# TG O-16:0_16:0_18:2

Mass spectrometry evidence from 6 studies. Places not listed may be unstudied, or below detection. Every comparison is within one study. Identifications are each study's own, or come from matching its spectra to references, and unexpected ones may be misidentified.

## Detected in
* whole body (Haemonchus contortus): 1 study
* small intestine (Mus musculus): 1 study
* white adipose tissue (Mus musculus): 1 study
* blood plasma (Mus musculus): 1 study
* inguinal adipose tissue (Mus musculus): 1 study
* perigonadal adipose tissue (Mus musculus): 1 study
* liver (Mus musculus): 1 study
* liver tumor (Mus musculus): 1 study
* pancreatic tumor cancer cells (Mus musculus): 1 study